## At3g12345 ((thale cress) hypothetical protein), Arabidopsis thaliana

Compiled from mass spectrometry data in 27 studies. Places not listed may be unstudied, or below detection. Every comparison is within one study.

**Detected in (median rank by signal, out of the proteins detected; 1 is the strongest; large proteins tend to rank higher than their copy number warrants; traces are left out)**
- rosette  no. 500 of 4600 (2 studies, 430 to 560)
- whole plant  no. 1400 of 4600 (5 studies, 1100 to 4400)
- seedling (Arabidopsis thaliana with Actinacidiphila cocklensis)  no. 1100 of 2400 (1 study)
- seedling (Arabidopsis thaliana with Actinacidiphila bryophytorum)  no. 1200 of 2400 (1 study)
- shoot  no. 2000 of 4800 (2 studies, 1500 to 2500)
- seedling  no. 1800 of 3800 (9 studies, middle half 1200 to 2200)
- leaf  no. 1600 of 3100 (3 studies, 1600 to 1900)
- leaf epidermis (Arabidopsis thaliana with Fusarium graminearum)  no. 2300 of 3600 (1 study)
- leaf epidermis  no. 2300 of 3700 (1 study)

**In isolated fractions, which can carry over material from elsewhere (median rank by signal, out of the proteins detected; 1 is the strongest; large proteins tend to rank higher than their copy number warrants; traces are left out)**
- shoot, thylakoids  no. 140 of 2600 (1 study)
- leaf, thylakoid BN-PAGE band 1  no. 64 of 460 (1 study)
- leaf, thylakoid BN-PAGE band 2  no. 120 of 440 (1 study)
- leaf, thylakoid membranes  no. 300 of 1100 (3 studies, 210 to 320)

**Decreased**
- leaves of 28-day-old Arabidopsis thaliana plants | pNHP2 line vs wild type | 1.6x (n=3)
- rosette leaves of 7-week-old Arabidopsis thaliana Col-0 plants grown in short days | gnat7 knockout vs wild type | 1.6x (n=4)
- 6-day-old Arabidopsis thaliana Col-0 seedlings | lincomycin vs untreated, in Col-0 | 14x (n=3)
- Arabidopsis thaliana plants | nitrogen starvation vs control with nitrogen, in atg5 knockout | quantified only in atg5 control (n=4)
- Arabidopsis thaliana plants | nitrogen starvation vs control with nitrogen, in atg8 nine-gene mutant | quantified only in atg8 control (n=4)

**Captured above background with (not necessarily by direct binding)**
- anti-GFP pull-downs from three-week-old Arabidopsis thaliana plants | SWP73A-YFP pull-down vs YFP-only control | 2.9x (n=6)
- anti-GFP pull-downs from three-week-old Arabidopsis thaliana plants | SWP73B-YFP pull-down vs YFP-only control | 2.4x (n=6)